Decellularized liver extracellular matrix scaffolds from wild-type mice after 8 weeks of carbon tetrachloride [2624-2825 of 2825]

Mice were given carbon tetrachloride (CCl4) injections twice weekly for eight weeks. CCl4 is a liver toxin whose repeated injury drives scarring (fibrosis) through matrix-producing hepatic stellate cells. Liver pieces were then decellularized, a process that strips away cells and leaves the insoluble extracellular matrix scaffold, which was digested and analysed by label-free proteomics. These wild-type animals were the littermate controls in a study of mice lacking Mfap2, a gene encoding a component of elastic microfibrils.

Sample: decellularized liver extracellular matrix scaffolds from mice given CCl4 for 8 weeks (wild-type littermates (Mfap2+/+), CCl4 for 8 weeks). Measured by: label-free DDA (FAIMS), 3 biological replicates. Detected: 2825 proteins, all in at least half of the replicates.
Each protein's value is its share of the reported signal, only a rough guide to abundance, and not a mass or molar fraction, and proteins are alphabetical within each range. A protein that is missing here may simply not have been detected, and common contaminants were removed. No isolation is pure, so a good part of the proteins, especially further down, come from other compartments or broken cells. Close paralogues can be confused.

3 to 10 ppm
Ampd2 (AMP deaminase 2); Cd93 (Complement component C1q receptor); Cnn1 (Calponin-1); Cyp3a25 (Cytochrome P450 3A25); Dennd4a (DENN/MADD domain-containing 4A); Epb41l1 (Band 4.1-like protein 1); Fbp1 (Fructose-1,6-bisphosphatase 1); Galt (Galactose-1-phosphate uridylyltransferase); Glod4 (Glyoxalase domain-containing protein 4); Glyr1 (Glyoxylate reductase 1 homolog); Hibadh (3-hydroxyisobutyrate dehydrogenase, mitochondrial); Igha (Immunoglobulin heavy constant alpha); Nfatc1 (Nuclear factor of activated T-cells c1 isoform IA-IXL); Pcyt1a (Choline-phosphate cytidylyltransferase A); Prex1 (Phosphatidylinositol 3,4,5-trisphosphate-dependent Rac exchanger 1 protein); Psma6 (Proteasome subunit alpha type-6); Rbmx (RNA-binding motif protein, X chromosome); Relch (RAB11-binding protein RELCH); Rhou (Rho-related GTP-binding protein RhoU); Scpep1 (Retinoid-inducible serine carboxypeptidase); Utp4 (U3 small nucleolar RNA-associated protein 4 homolog).

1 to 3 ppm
Abca8b (ABC-type organic anion transporter ABCA8B); Ablim3 (Actin-binding LIM protein 3); Afmid (Kynurenine formamidase); Agt (Angiotensinogen); Aldoc (Fructose-bisphosphate aldolase C); Amot (Angiomotin); Ank3 (Ankyrin-3); Ankrd27 (Ankyrin repeat domain-containing protein 27); Ap2a1 (AP-2 complex subunit alpha-1); Ap4m1 (AP-4 complex subunit mu-1); Arpin (Arpin); Arvcf (Splicing regulator ARVCF); Atad1 (Outer mitochondrial transmembrane helix translocase); Atg13 (Autophagy-related protein 13); Atp5pb (ATP synthase peripheral stalk subunit b, mitochondrial); Atxn3 (Ubiquitinyl hydrolase 1); Bcar1 (Breast cancer anti-estrogen resistance protein 1); C1qtnf5 (Complement C1q tumor necrosis factor-related protein 5); Capn2 (Calpain-2 catalytic subunit); Cc2d1a (Coiled-coil and C2 domain-containing protein 1A); Ccdc93 (Coiled-coil domain-containing protein 93); Cdc40 (Pre-mRNA-processing factor 17); Cdk13 (Cyclin-dependent kinase 13); Ces1f (Carboxylesterase 1F); Clic1 (Chloride intracellular channel protein 1); Clta (Clathrin light chain); Commd3 (COMM domain-containing protein 3); Cul1 (Cullin-1); Cyp2c38 (Cytochrome P450 2C38).
Cyp2c67 (Cytochrome P450, family 2, subfamily c, polypeptide 67); Cyth3 (Cytohesin-3); Ddx18 (ATP-dependent RNA helicase DDX18); Depdc7 (DEP domain-containing protein 7); Dgkd (Diacylglycerol kinase delta); Dhx37 (DEAH (Asp-Glu-Ala-His) box polypeptide 37); Dido1 (Death-inducer obliterator 1); Dlat (Dihydrolipoyllysine-residue acetyltransferase component of pyruvate dehydrogenase complex, mitochondrial); Dock2 (Dedicator of cytokinesis protein 2); Dxo (Decapping nuclease); Eef1akmt4 (EEF1A lysine methyltransferase 4); Eif2b3 (Eukaryotic translation initiation factor 2B, subunit 3); Exoc2 (Exocyst complex component 2); Faah (Fatty-acid amide hydrolase 1); Fam120c (Constitutive coactivator of PPAR-gamma-like protein 2); Fam98c (Family with sequence similarity 98, member C); Fes (Tyrosine-protein kinase); Fkbp8 (Peptidyl-prolyl cis-trans isomerase FKBP8); Fn3krp (Ketosamine-3-kinase); Fpgs (Folylpolyglutamate synthase, mitochondrial); Fyn (Tyrosine-protein kinase Fyn); Gfm2 (Ribosome-releasing factor 2, mitochondrial); Gfpt2 (Glutamine--fructose-6-phosphate aminotransferase [isomerizing] 2); Gm20441 (Predicted gene 20441); Gmeb1 (Glucocorticoid modulatory element-binding protein 1); Gmip (GEM-interacting protein); Gnb1 (Guanine nucleotide-binding protein G(I)/G(S)/G(T) subunit beta-1); Gnl3 (Guanine nucleotide-binding protein-like 3); Gstm2 (Glutathione S-transferase).
Gtf2h2 (General transcription factor IIH subunit 2); Gtpbp1 (GTP-binding protein 1); Hal (Histidine ammonia-lyase); Hspbp1 (Hsp70-binding protein 1); Htt (Huntingtin); Ifi207 (Interferon-activated gene 207); Impact (Protein IMPACT); Ints10 (Integrator complex subunit 10); Lamtor1 (Ragulator complex protein LAMTOR1); Lcat (Phosphatidylcholine-sterol acyltransferase); Ldlrap1 (Low density lipoprotein receptor adapter protein 1); Leng8 (Leukocyte receptor cluster member 8 homolog); Lims2 (LIM and senescent cell antigen-like-containing domain protein 2); Lnx2 (Ligand of Numb protein X 2); Lrch4 (Leucine-rich repeat and calponin homology domain-containing protein 4); Lrpap1 (Alpha-2-macroglobulin receptor-associated protein); Mapk1 (Mitogen-activated protein kinase 1); Mapk8 (Stress-activated protein kinase JNK); Mcts2 (Malignant T-cell-amplified sequence 2); Mfge8 (Lactadherin); Mrpl13 (Large ribosomal subunit protein uL13m); Mrpl19 (Large ribosomal subunit protein bL19m); Myd88 (Myeloid differentiation primary response protein MyD88); Ncoa1 (Nuclear receptor coactivator 1); Ndufb9 (NADH dehydrogenase [ubiquinone] 1 beta subcomplex subunit 9); Ndufs3 (NADH dehydrogenase [ubiquinone] iron-sulfur protein 3, mitochondrial); Nek9 (Serine/threonine-protein kinase Nek9); Nfix (Nuclear factor 1 X-type); Nrbp1 (Nuclear receptor-binding protein).
Nucb2 (Nucleobindin-2); Nup54 (Nuclear pore complex protein Nup54); Osbpl8 (Oxysterol-binding protein-related protein 8); Pard3 (Partitioning defective 3 homolog); Parp14 (Protein mono-ADP-ribosyltransferase PARP14); Pds5b (Sister chromatid cohesion protein PDS5 homolog B); Pea15 (Astrocytic phosphoprotein PEA-15); Pex1 (Peroxisomal ATPase PEX1); Pik3r4 (Phosphoinositide 3-kinase regulatory subunit 4); Pip5k1c (Phosphatidylinositol 4-phosphate 5-kinase type-1 gamma); Plekhg3 (Pleckstrin homology domain-containing family G member 3); Plod1 (Procollagen-lysine,2-oxoglutarate 5-dioxygenase 1); Plxnb2 (Plexin-B2); Pofut2 (GDP-fucose protein O-fucosyltransferase 2); Polr2b (DNA-directed RNA polymerase II subunit RPB2); Ppp2r5a (Serine/threonine-protein phosphatase 2A 56 kDa regulatory subunit alpha isoform); Ppp4r1 (Serine/threonine-protein phosphatase 4 regulatory subunit 1); Ppp6r1 (Serine/threonine-protein phosphatase 6 regulatory subunit 1); Prkacb (cAMP-dependent protein kinase catalytic subunit beta); Prkci (Protein kinase C iota type); Prkx (cAMP-dependent protein kinase catalytic subunit PRKX); Prpf18 (Pre-mRNA-splicing factor 18); Psmb1 (Proteasome subunit beta type-1); Pstpip2 (Proline-serine-threonine phosphatase-interacting protein 2); Ptpa (Serine/threonine-protein phosphatase 2A activator); Rab29 (Ras-related protein Rab); Rab3d (Ras-related protein Rab-3D); Rab43 (Ras-related protein Rab-43); Rab4a (Ras-related protein Rab-4A).
Rabl6 (Rab-like protein 6); Rala (Ras-related protein Ral-A); Rars2 (Probable arginine--tRNA ligase, mitochondrial); Rassf4 (Ras association domain-containing protein 4); Rbck1 (RanBP-type and C3HC4-type zinc finger-containing protein 1); Rbsn (Rabenosyn-5); Reln (Reelin); Rgl3 (Ral guanine nucleotide dissociation stimulator-like 3); Scaf8 (SR-related and CTD-associated factor 8); Scly (Selenocysteine lyase); Serpina1a (Alpha-1-antitrypsin 1-1); Shpk (Sedoheptulokinase); Sik3 (Serine/threonine-protein kinase SIK3); Sirt7 (NAD-dependent protein deacetylase sirtuin-7); Skic2 (Superkiller complex protein 2); Smarcd2 (SWI/SNF-related matrix-associated actin-dependent regulator of chromatin subfamily D member 2); Smc3 (Structural maintenance of chromosomes protein 3); Spg20 (Spastic paraplegia 20, spartin (Troyer syndrome) homolog (human)); Srm (Spermidine synthase); Srpk1 (SRSF protein kinase 1); Stag2 (Cohesin subunit SA-2); Stn1 (CST complex subunit STN1); Supt6h (Transcription elongation factor SPT6); Tbc1d9b (TBC1 domain family member 9B); Tbl1xr1 (F-box-like/WD repeat-containing protein TBL1XR1); Tcaf2 (TRPM8 channel-associated factor 2); Tsku (Tsukushi); Tsr1 (Pre-rRNA-processing protein TSR1 homolog); Uba5 (Ubiquitin-like modifier-activating enzyme 5).
Ubc (Polyubiquitin-C); Ufd1 (Ubiquitin recognition factor in ER-associated degradation protein 1); Ufsp2 (Ufm1-specific protease 2); Upb1 (Beta-ureidopropionase); Uqcr10 (Cytochrome b-c1 complex subunit 9); Usp24 (Ubiquitinyl hydrolase 1); Vdac1 (Non-selective voltage-gated ion channel VDAC1); Vps37a (Vacuolar protein sorting-associated protein 37A); Wapl (Wings apart-like protein homolog); Was (Actin nucleation-promoting factor WAS); Wdr36 (WD repeat domain 36); Xpc (DNA repair protein-complementing XP-C cells homolog); Yipf3 (Protein YIPF3); Ythdf1 (YTH domain-containing family protein 1); Zfp638 (Zinc finger protein 638).

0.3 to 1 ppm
Abhd5 (1-acylglycerol-3-phosphate O-acyltransferase ABHD5); Aif1 (Allograft inflammatory factor 1); Bcr (Breakpoint cluster region protein); Brap (BRCA1-associated protein); Drg1 (Developmentally-regulated GTP-binding protein 1); Gjb2 (Gap junction beta-2 protein); Golga5 (Golgin subfamily A member 5); Hdac4 (Histone deacetylase 4); Luc7l3 (Luc7-like protein 3); Mapkapk3 (MAP kinase-activated protein kinase 3); Morc2a (ATPase MORC2A); Mre11 (Double-strand break repair protein MRE11); Mrps23 (Small ribosomal subunit protein mS23); Ptpn21 (Tyrosine-protein phosphatase non-receptor type); Rbm19 (Probable RNA-binding protein 19); Tppp3 (Tubulin polymerization-promoting protein family member 3); Tubb1 (Tubulin beta-1 chain); Vps4a (Vacuolar protein sorting-associated protein 4A); Wdr44 (WD repeat-containing protein 44); Zap70 (Tyrosine-protein kinase ZAP-70).

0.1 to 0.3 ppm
Pcmtd2 (Protein-L-isoaspartate O-methyltransferase domain-containing protein 2).